**Caenorhabditis elegans rer-1, Protein RER1 homolog**

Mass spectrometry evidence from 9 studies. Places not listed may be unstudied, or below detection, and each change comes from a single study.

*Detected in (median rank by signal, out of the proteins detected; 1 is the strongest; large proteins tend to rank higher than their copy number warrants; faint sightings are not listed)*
• whole body; no. 1500 of 5200 (3 studies, 1300 to 1700)
• L4 larva; no. 2000 of 6000 (1 study)
• whole organism; no. 2300 of 5300 (1 study)
• young adult; no. 2500 of 4900 (1 study)
• whole animal; no. 3300 of 5500 (2 studies)

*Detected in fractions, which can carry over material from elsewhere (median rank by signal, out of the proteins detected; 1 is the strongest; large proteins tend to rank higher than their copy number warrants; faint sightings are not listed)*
• L4 larva, mitochondria; no. 770 of 5900 (1 study)

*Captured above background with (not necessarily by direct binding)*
• SUTU-7::TurboID pull-down in maco-1 mutant vs SEC-61.B TurboID control [streptavidin pull-downs of biotinylated proteins from whole L4/young adult Caenorhabditis elegans MP3 strain]: 3.1× (n=3)
• UV-crosslinked vs non-crosslinked oligo(dT) capture, wild type [oligo(dT) pull-downs from young adult wild-type Caenorhabditis elegans worms]: quantified only in WT crosslinked (n=2)
• UV-crosslinked vs non-crosslinked oligo(dT) capture, vhl-1(ok161) mutant [oligo(dT) pull-downs from young adult vhl-1(ok161) mutant Caenorhabditis elegans worms]: quantified only in vhl-1 crosslinked (n=2)

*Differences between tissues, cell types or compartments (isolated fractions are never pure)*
• gonad vs intestine, single-worm tissue [Caenorhabditis elegans]: 5.4× lower (n=6)
• gonad vs intestine, tissue pooled from five worms [Caenorhabditis elegans]: 2.5× lower (n=4)